**Homo sapiens Pleiotropic regulator 1 (PLRG1) (entries 1 to 265 of 797)**

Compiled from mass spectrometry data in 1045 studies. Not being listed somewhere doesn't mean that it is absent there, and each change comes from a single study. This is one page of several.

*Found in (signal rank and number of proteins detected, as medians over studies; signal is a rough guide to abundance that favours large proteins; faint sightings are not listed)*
  D283 Med cells [rank 350 of 9600 (1 study)]
  SNU-423 cells [rank 570 of 6600 (1 study)]
  Hep3B2.1-7 cells [rank 580 of 6600 (1 study)]
  acute myeloid leukemia cells [rank 480 of 4300 (1 study)]
  Flp-In T-REx 293 cells [rank 740 of 8300 (1 study)]
  exocrine pancreas parenchyma [rank 640 of 5900 (1 study)]
  TIG-3 cells [rank 680 of 6700 (1 study)]
  MDA-MB-231-LM2 cells [rank 670 of 5600 (1 study)]
  LS180 cells [rank 1000 of 11000 (1 study)]
  Panc 10.05 cells [rank 740 of 5500 (1 study)]
  KYSE-270 cells [rank 920 of 8300 (1 study)]
  N/TERT-1 keratinocytes [rank 900 of 6900 (1 study)]
  1411H cells [rank 500 of 2100 (1 study)]
  HEK293T cells (Homo sapiens with Severe acute respiratory syndrome coronavirus 2) [rank 810 of 5200 (1 study)]
  293T cells (Homo sapiens with Severe acute respiratory syndrome coronavirus 2) [rank 980 of 7600 (1 study)]
  1321N1 cells [rank 1200 of 11000 (1 study)]
  Huh7 cells (Homo sapiens with SARS coronavirus) [rank 910 of 6500 (1 study)]
  embryonic stem cells [rank 990 of 7100 (6 studies, 820 to 1600)]
  MEL202 R625G-DEG cells [rank 1000 of 7900 (1 study)]
  embryoid bodies [rank 1100 of 7200 (1 study)]
  cultured cancer cells [rank 1200 of 8300 (1 study)]
  SU.86.86 cells [rank 1200 of 7900 (1 study)]
  Merkel cell carcinoma xenograft tumor (Homo sapiens with Mus musculus) [rank 1400 of 11000 (1 study)]
  293T cells [rank 970 of 5400 (2 studies, 940 to 1000)]
  OMM2.3 cells [rank 760 of 3300 (1 study)]
  peripheral blood leukocytes [rank 850 of 4100 (1 study)]
  iPSC-derived cardioids [rank 940 of 4600 (1 study)]
  giant cell tumor of bone cells [rank 1200 of 7000 (1 study)]
  C-28/I2 cells [rank 860 of 3800 (1 study)]
  UT-7 cells [rank 1100 of 5900 (1 study)]
  osteosarcoma cells [rank 1200 of 7100 (1 study)]
  WaGa cells (Homo sapiens with Merkel cell polyomavirus) [rank 930 of 4200 (1 study)]
  HEL92.1.7 cells [rank 1100 of 5800 (1 study)]
  patient-derived glioblastoma cells [rank 920 of 4100 (1 study)]
  Huh7 cells (Homo sapiens with MERS coronavirus) [rank 1200 of 6900 (1 study)]
  A431/CCKBR cells [rank 880 of 3500 (1 study)]
  ovarian clear cell carcinoma cells [rank 1200 of 6100 (1 study)]
  HL-60 cells [rank 1100 of 5500 (4 studies, 710 to 1900)]
  SNU-C5 cells (Homo sapiens with Escherichia coli) [rank 1400 of 9100 (1 study)]
  cervical squamous cell carcinoma cells [rank 1200 of 6300 (1 study)]
  OV231 cells [rank 1300 of 7200 (1 study)]
  SK-N-BE(2) cells (Homo sapiens with Human alphaherpesvirus 3) [rank 1100 of 5600 (1 study)]
  neural progenitor cells [rank 1300 of 7300 (3 studies, 1200 to 1400)]
  lentoid bodies [rank 1400 of 8700 (1 study)]
  T-REx-293 cells [rank 1300 of 7100 (2 studies, 1000 to 1600)]
  CD34+ bone marrow cells [rank 980 of 4100 (1 study)]
  nasal mucosa [rank 970 of 4000 (1 study)]
  EOL-1 cells [rank 1200 of 5900 (1 study)]
  SET-2 cells [rank 1200 of 5900 (1 study)]
  iPSC-derived neural cells [rank 1400 of 8300 (1 study)]
  CuFi-5 cells [rank 950 of 3700 (1 study)]
  fibroblasts (Homo sapiens with Human betaherpesvirus 5) [rank 1300 of 6900 (1 study)]
  HPB-ALL cells [rank 900 of 3200 (1 study)]
  astrocytes (Homo sapiens with Human immunodeficiency virus 1 with Severe acute respiratory syndrome coronavirus 2) [rank 1200 of 5600 (1 study)]
  PL-21 cells [rank 1200 of 5700 (1 study)]
  CD4+ CAR-T cells [rank 1100 of 5100 (1 study)]
  astrocytes [rank 1200 of 5600 (1 study)]
  SNU-C5 cells [rank 1400 of 8000 (1 study)]
  MCF7-TR cells [rank 900 of 3100 (1 study)]
  A673 cells [rank 1200 of 5900 (2 studies, 1200 to 1300)]
  AC16 cells (Homo sapiens with Severe acute respiratory syndrome coronavirus 2) [rank 1100 of 4400 (1 study)]
  KBM-7 cells [rank 1400 of 7500 (1 study)]
  prostate cancer cells [rank 1400 of 7100 (3 studies, 1400 to 1800)]
  Mast97 cells [rank 1500 of 8700 (1 study)]
  Expi293F cells [rank 960 of 3400 (1 study)]
  GAMG cells [rank 1400 of 7000 (2 studies, 1100 to 1600)]
  prostate tumor orthograft (Homo sapiens with Mus musculus) [rank 900 of 3000 (1 study)]
  SW620 cells [rank 1300 of 6500 (5 studies, 970 to 2200)]
  PSN1 cells [rank 1600 of 8900 (1 study)]
  OCI-AML5 cells [rank 1300 of 5900 (1 study)]
  MAST109 cells [rank 1600 of 8700 (1 study)]
  renal proximal tubular epithelial cells [rank 1500 of 7500 (1 study)]
  Huh7 cells [rank 1400 of 7300 (10 studies, middle half 1100 to 2100)]
  THP-1 cells (Homo sapiens with Semliki Forest virus) [rank 1200 of 4900 (1 study)]
  Ewing sarcoma cells [rank 1400 of 7300 (1 study)]
  urothelial tumoroids [rank 1000 of 3800 (1 study)]
  MO3.13 cells [rank 860 of 2600 (2 studies, 680 to 1000)]
  renal proximal tubular epithelial cells (Homo sapiens with BK polyomavirus) [rank 1500 of 7500 (1 study)]
  HPAC cells [rank 1300 of 6100 (1 study)]
  stem cell-derived cerebral organoids [rank 1300 of 5600 (1 study)]
  CD4+ T cells [rank 1500 of 7700 (3 studies, 1400 to 3500)]
  PeTa cells [rank 1000 of 3700 (1 study)]
  MV4-11 cells [rank 1400 of 6300 (6 studies, 1100 to 2500)]
  SUP-T1 cells [rank 960 of 3100 (1 study)]
  JeKo-1 cells [rank 1300 of 5500 (1 study)]
  astrocytes (Homo sapiens with Severe acute respiratory syndrome coronavirus 2) [rank 1300 of 5600 (1 study)]
  peripheral blood AML blasts [rank 1300 of 5500 (1 study)]
  myotubes [rank 1200 of 4800 (1 study)]
  Mono-Mac-6 cells [rank 1400 of 6000 (1 study)]
  WPMY-1 cells [rank 970 of 3100 (1 study)]
  SIG-M5 cells [rank 1300 of 5800 (1 study)]
  HBEC3-KT cells [rank 1200 of 4600 (1 study)]
  SK-N-SH cells (Homo sapiens with Severe acute respiratory syndrome coronavirus 2) [rank 1200 of 4600 (1 study)]
  NALM-6 cells [rank 1600 of 8100 (1 study)]
  OCI-AML3 cells [rank 1200 of 4300 (3 studies, 850 to 1500)]
  KCNR cells [rank 1700 of 8700 (1 study)]
  PC-3 and PC-3M cells [rank 910 of 2600 (1 study)]
  PLB-985 cells [rank 1400 of 5900 (1 study)]
  Jurkat cells [rank 1400 of 5900 (18 studies, middle half 1000 to 1600)]
  TT cells [rank 1600 of 8100 (1 study)]
  NCI-H1568 cells [rank 1500 of 7200 (1 study)]
  HCCLM3 cells [rank 1400 of 5800 (1 study)]
  induced pluripotent stem cells [rank 1500 of 7200 (19 studies, middle half 1300 to 2000)]
  SK-MEL-28 cells [rank 1500 of 7000 (2 studies)]
  epithelial cells [rank 960 of 2900 (1 study)]
  gastric cancer cell lines [rank 1500 of 7500 (1 study)]
  Huh7 cells (Homo sapiens with Severe acute respiratory syndrome coronavirus 2) [rank 1400 of 5900 (2 studies, 1100 to 1600)]
  peripheral blood leukemia cells [rank 1300 of 5600 (3 studies, 1200 to 1500)]
  MD55A3 cells [rank 1600 of 7700 (1 study)]
  neurons [rank 1400 of 5800 (1 study)]
  mobilized peripheral blood CD34+ cells [rank 1700 of 8300 (1 study)]
  SK-N-SH cells (Homo sapiens with Japanese encephalitis virus) [rank 1000 of 3200 (1 study)]
  Patu-T cells [rank 960 of 2800 (1 study)]
  A1847 cells [rank 1200 of 4400 (1 study)]
  TEX cells [rank 1500 of 6800 (1 study)]
  KM12L4a cells [rank 1400 of 5600 (1 study)]
  ERα-CALUX cells [rank 1300 of 4700 (1 study)]
  ML-2 cells [rank 1400 of 5800 (1 study)]
  UM-UC-3 cells [rank 1200 of 4100 (2 studies, 1000 to 1400)]
  MM6 cells [rank 1400 of 5900 (1 study)]
  hESC-derived organoids [rank 1600 of 7200 (1 study)]
  SK-N-SH cells [rank 1100 of 3300 (1 study)]
  K029A cells [rank 1500 of 6600 (1 study)]
  SKOV3-IP1 cells [rank 1500 of 6300 (1 study)]
  PNT1A cells [rank 1400 of 5300 (1 study)]
  urothelial cells [rank 1600 of 7500 (1 study)]
  LOUCY cells [rank 1100 of 3600 (1 study)]
  COR-L24 cells [rank 1700 of 8500 (1 study)]
  MOLT-16 cells [rank 1100 of 3400 (1 study)]
  RKO cells [rank 1400 of 5600 (8 studies, middle half 950 to 1600)]
  cancer cell lines [rank 1600 of 6900 (2 studies, 1400 to 1800)]
  pluripotent stem cell-derived neurons [rank 1200 of 4100 (1 study)]
  naive pluripotent stem cells [rank 1300 of 4300 (1 study)]
  SK-MEL-147 cells [rank 1700 of 8000 (1 study)]
  P12-ICHIKAWA cells [rank 1100 of 3300 (1 study)]
  double-positive cells [rank 1500 of 5800 (1 study)]
  imBMEP-A cells [rank 1100 of 3500 (1 study)]
  CCRF-CEM cells [rank 1200 of 3600 (1 study)]
  SK-N-SH cells (Homo sapiens with West Nile virus) [rank 1100 of 3200 (1 study)]
  pancreatic tumor [rank 1800 of 8200 (2 studies, 1100 to 2400)]
  MOLT-4 cells [rank 1400 of 5600 (2 studies, 1000 to 1900)]
  hematopoietic stem cells [rank 1100 of 3500 (1 study)]
  HEK293 cells [rank 1500 of 6000 (44 studies, middle half 1100 to 1900)]
  HK-2 cells (Homo sapiens with Severe acute respiratory syndrome coronavirus 2) [rank 1300 of 4300 (1 study)]
  urothelial cells (Homo sapiens with BK polyomavirus) [rank 1700 of 7500 (1 study)]
  SD-1 cells [rank 1500 of 5700 (1 study)]
  KARPAS-45 cells [rank 1100 of 3400 (1 study)]
  medulloblastoma tumor [rank 1800 of 8300 (1 study)]
  LNCaP-abl cells [rank 860 of 1900 (1 study)]
  RS4;11 cells [rank 1500 of 5800 (1 study)]
  LM2 cells [rank 1700 of 7400 (1 study)]
  memory T cells [rank 1500 of 5500 (1 study)]
  lymphoma cell lines [rank 1900 of 9100 (1 study)]
  SKM-1 cells [rank 1600 of 6000 (1 study)]
  KG-1a cells [rank 1600 of 6000 (1 study)]
  mesangial cells [rank 1700 of 6800 (1 study)]
  ME-1 cells [rank 1500 of 5800 (1 study)]
  iPSC-derived neuronal cells [rank 1800 of 7600 (1 study)]
  U1 cells (Homo sapiens with Human immunodeficiency virus 1) [rank 1600 of 6400 (1 study)]
  cultured breast cell line [rank 1700 of 6900 (1 study)]
  iPSC-derived myoblasts [rank 1500 of 5700 (1 study)]
  HEK293T cells [rank 1500 of 5400 (44 studies, middle half 930 to 2100)]
  Ramos cells [rank 1400 of 4500 (5 studies, 1200 to 1500)]
  SW1990 cells [rank 1700 of 7000 (1 study)]
  lymphoblastoid cells [rank 1200 of 3600 (2 studies, 1100 to 1400)]
  LNCaP AI cells [rank 1700 of 6700 (1 study)]
  tumor pericytes [rank 1500 of 5600 (1 study)]
  A431 cells [rank 1800 of 7900 (3 studies, 920 to 2400)]
  LUHMES cells [rank 1400 of 4700 (2 studies, 610 to 2200)]
  endothelial cells [rank 1300 of 4300 (1 study)]
  A549-hACE2 cells (Homo sapiens with Severe acute respiratory syndrome coronavirus 2) [rank 1700 of 6700 (1 study)]
  DU145 cells [rank 1600 of 6200 (2 studies, 710 to 2500)]
  PEER cells [rank 1200 of 3400 (1 study)]
  HFF-1 cells (Homo sapiens with Human betaherpesvirus 5) [rank 1500 of 5100 (1 study)]
  thymus [rank 1100 of 3100 (1 study)]
  trophectoderm-like cells [rank 1900 of 8600 (1 study)]
  OCI-AML2 cells [rank 1500 of 5200 (2 studies, 1300 to 1600)]
  SK-MEL-239 cells [rank 1400 of 4700 (1 study)]
  BLM cells [rank 1800 of 7700 (1 study)]
  neural stem cells [rank 1900 of 8400 (2 studies, 1600 to 2200)]
  KG-1 cells [rank 1600 of 6000 (1 study)]
  proximal tubular epithelial cells [rank 1600 of 6400 (1 study)]
  VCaP cells [rank 1600 of 6300 (2 studies, 1500 to 1800)]
  HPNE cells [rank 1500 of 4900 (1 study)]
  HCT116 cells [rank 1500 of 5400 (32 studies, middle half 1200 to 2300)]
  MOLM-13 cells [rank 1400 of 4800 (4 studies, 1200 to 2200)]
  A549-hACE2 cells [rank 1700 of 6700 (1 study)]
  SEM cells [rank 1900 of 8100 (1 study)]
  HSB-2 cells [rank 1200 of 3300 (1 study)]
  liver sinusoidal endothelial cells [rank 1700 of 6800 (1 study)]
  JJN-3 cells [rank 1900 of 8400 (1 study)]
  U937 cells [rank 1500 of 5400 (6 studies, 1200 to 1900)]
  medulloblastoma [rank 1800 of 7700 (2 studies, 1800 to 1900)]
  NB1 cells [rank 1900 of 8300 (2 studies, 1600 to 2300)]
  A549 cells (Homo sapiens with Simian adenovirus Y25 with Severe acute respiratory syndrome coronavirus 2) [rank 1700 of 6400 (1 study)]
  ALL-SIL cells [rank 1200 of 3300 (1 study)]
  T2 cells [rank 1500 of 4700 (1 study)]
  SUM159PT cells [rank 1600 of 5600 (6 studies, 730 to 1700)]
  urothelial tumor cells [rank 1300 of 3700 (1 study)]
  HEL cells [rank 1600 of 5500 (1 study)]
  ECRF24 cells [rank 1200 of 3300 (1 study)]
  leukemic stem/progenitor cells [rank 1900 of 7800 (1 study)]
  RC-K8 cells [rank 1900 of 7800 (1 study)]
  BPH1 cells [rank 850 of 1600 (1 study)]
  pericytes [rank 1700 of 6500 (1 study)]
  T-ALL cells [rank 1900 of 7500 (1 study)]
  naive T cells [rank 1600 of 5400 (1 study)]
  SH-SY5Y cells [rank 1900 of 7300 (14 studies, middle half 1200 to 2000)]
  AML blasts [rank 1700 of 5800 (2 studies, 1000 to 2300)]
  Kasumi-1 cells [rank 1500 of 4500 (3 studies, 1400 to 1600)]
  Calu-3 cells (Homo sapiens with Severe acute respiratory syndrome coronavirus 2) [rank 1900 of 7400 (4 studies, 1000 to 2900)]
  HT-29 cells [rank 1900 of 7100 (6 studies, 690 to 3300)]
  LS174T cells [rank 1500 of 4700 (2 studies, 1400 to 1600)]
  cortical organoids [rank 1500 of 4900 (4 studies, 1500 to 2700)]
  kidney tubular epithelial cells [rank 2100 of 9200 (1 study)]
  OCI-Ly1 cells [rank 2000 of 7900 (1 study)]
  spleen [rank 1300 of 3200 (1 study)]
  U251 cells [rank 1600 of 5400 (3 studies, 1500 to 1900)]
  OV81.2 cells [rank 1900 of 7200 (1 study)]
  92-1 cells [rank 1200 of 2900 (1 study)]
  A549-ACE2 cells [rank 1700 of 5700 (3 studies, 1500 to 2200)]
  MKL-1 cells (Homo sapiens with Merkel cell polyomavirus) [rank 1400 of 3900 (1 study)]
  NB4 cells [rank 1600 of 4900 (2 studies, 1300 to 1900)]
  K562 cells [rank 1700 of 5900 (23 studies, middle half 1400 to 2200)]
  U-87 MG cells [rank 1900 of 7400 (3 studies, 1200 to 2900)]
  HFFF2 cells (Homo sapiens with Human betaherpesvirus 5) [rank 1900 of 6800 (1 study)]
  NLF cells [rank 1300 of 3600 (1 study)]
  LS1034 cells [rank 2000 of 7900 (1 study)]
  DKFZ-BT66 cells [rank 1700 of 5700 (1 study)]
  induced neurons [rank 1900 of 6700 (4 studies, 720 to 3300)]
  DKFZ-BT40 cells [rank 1700 of 5600 (1 study)]
  skin tumor [rank 1800 of 6500 (1 study)]
  U2OS cells [rank 1600 of 5000 (19 studies, middle half 1200 to 1900)]
  NT2-D1 cells [rank 1600 of 4800 (1 study)]
  SK-N-BE(2) cells [rank 1800 of 6600 (2 studies, 960 to 2700)]
  HFFF-TERT fibroblasts (Homo sapiens with Human betaherpesvirus 5) [rank 1900 of 7000 (2 studies, 1800 to 2000)]
  CD34+ hematopoietic stem/progenitor cells [rank 1900 of 7000 (1 study)]
  BT40 cells [rank 1600 of 4600 (1 study)]
  NCI-H929 cells [rank 2100 of 8500 (1 study)]
  HAP1 cells [rank 1900 of 7100 (11 studies, middle half 1400 to 2200)]
  osteoblasts [rank 1900 of 7100 (1 study)]
  HPAF-II cells [rank 1600 of 4900 (1 study)]
  THP-1 cells [rank 1600 of 4800 (17 studies, middle half 1200 to 1900)]
  NBL-S cells [rank 1400 of 3900 (1 study)]
  ventricular zone [rank 1200 of 2600 (1 study)]
  PEO1 cells [rank 1800 of 6300 (1 study)]
  glioma stem cells [rank 2000 of 7000 (3 studies, 1400 to 2800)]
  NCI-H292 cells [rank 1800 of 6000 (1 study)]
  CD3+ T cells [rank 1300 of 3100 (1 study)]
  MDA-MB-468 cells [rank 1800 of 5600 (5 studies, 870 to 2100)]
  HaCaT cells [rank 1500 of 3900 (7 studies, 720 to 3200)]
  craniopharyngioma [rank 1400 of 3600 (1 study)]
  HLE-B3 cells [rank 1600 of 4600 (1 study)]
  Caco-2 cells (Homo sapiens with Severe acute respiratory syndrome coronavirus 2) [rank 1700 of 5100 (4 studies, 1600 to 2400)]
  ovarian tumor [rank 2000 of 7300 (3 studies, 1500 to 3100)]
  LM3 cells [rank 1700 of 5300 (1 study)]
  HMC3 cells [rank 2100 of 8100 (2 studies, 1900 to 2400)]
  RCC4 cells [rank 1900 of 6300 (1 study)]
  epidermis [rank 1200 of 2400 (2 studies, 720 to 1600)]
  glioblastoma primary cells [rank 1300 of 3200 (1 study)]
  MIA PaCa-2 cells [rank 1800 of 6100 (9 studies, middle half 1700 to 2000)]
  A549 cells [rank 1900 of 6400 (23 studies, middle half 1700 to 2800)]
  HEK293 Flp-In cells [rank 2200 of 8400 (1 study)]
  OE33 cells [rank 1600 of 4600 (2 studies, 1100 to 2100)]
  Ishikawa cells [rank 1700 of 5400 (2 studies, 1500 to 2000)]